Salidroside

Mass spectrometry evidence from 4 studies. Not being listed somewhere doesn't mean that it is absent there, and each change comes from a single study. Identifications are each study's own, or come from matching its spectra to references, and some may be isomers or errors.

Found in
edible part (Allium sativum)  1 study
mother bulb (Corydalis yanhusuo)  1 study
son bulb (Corydalis yanhusuo)  1 study
fruit (Eriobotrya japonica)  1 study
edible part (Fragaria x ananassa)  1 study
edible part (Ocimum basilicum)  1 study
edible part (Olea europaea)  1 study
fruit (Prunus armeniaca)  1 study
edible part (Prunus persica)  1 study
edible part (Pyrus communis)  1 study
edible part (Solanum lycopersicum)  1 study
edible part (Solanum tuberosum)  1 study

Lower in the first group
son bulbs of field-grown Corydalis yanhusuo | maturity period vs expansion period | 5.3× (n=3)

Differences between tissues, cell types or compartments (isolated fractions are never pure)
Corydalis yanhusuo | son bulb vs mother bulb, expansion period | 2.8× higher (n=3)